**ILF2 – Uncharacterized protein, Cavia porcellus**

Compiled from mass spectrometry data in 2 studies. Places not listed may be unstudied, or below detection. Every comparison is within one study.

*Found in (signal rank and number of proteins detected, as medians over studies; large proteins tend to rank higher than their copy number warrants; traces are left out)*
• retina: #510 of 6600 (1 study)
• sclera: #830 of 6100 (1 study)
• choroid: #980 of 6700 (1 study)
• cochlea: #670 of 1300 (1 study)